## Rattus norvegicus Cluap1, Clusterin-associated protein 1

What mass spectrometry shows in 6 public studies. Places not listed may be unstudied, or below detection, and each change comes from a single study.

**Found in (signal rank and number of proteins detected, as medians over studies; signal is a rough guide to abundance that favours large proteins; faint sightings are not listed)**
* spermatids  no. 2000 of 4200 (1 study)
* spermatocytes  no. 2200 of 4300 (1 study)
* testis  no. 1800 of 2900 (3 studies, 1800 to 3400)
* heart primordium  no. 4300 of 7200 (1 study)
* neurointermediate lobe of pituitary  no. 5100 of 7800 (1 study)